**UL35 – Tegument protein UL35 in Human cytomegalovirus**

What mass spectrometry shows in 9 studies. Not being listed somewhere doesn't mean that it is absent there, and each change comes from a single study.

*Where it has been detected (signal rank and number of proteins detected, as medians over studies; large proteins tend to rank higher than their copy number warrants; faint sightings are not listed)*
HFFF2 cells (Homo sapiens with Human betaherpesvirus 5) — #860 of 6800 (1 study)
HFFF-TERT fibroblasts (Homo sapiens with human cytomegalovirus) — #2000 of 5800 (1 study)
HFFF-TERT fibroblasts (Homo sapiens with Human betaherpesvirus 5) — #2500 of 7000 (2 studies, 1200 to 3800)
fibroblasts (Homo sapiens with human cytomegalovirus) — #2900 of 6600 (1 study)

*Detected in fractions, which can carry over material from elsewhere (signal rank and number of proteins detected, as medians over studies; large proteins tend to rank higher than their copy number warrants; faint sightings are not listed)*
fibroblasts, virions (human cytomegalovirus with Homo sapiens) — #12 of 400 (1 study)
virions (Human betaherpesvirus 5 with Homo sapiens) — #32 of 2300 (2 studies, 28 to 37)

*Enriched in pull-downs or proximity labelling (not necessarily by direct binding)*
lncRNA RAP-MS pull-downs from human foreskin fibroblasts lytically infected with HCMV Toledo | RNA1.2 sense probe vs antisense probe | quantified only in RNA1.2 sense (n=2)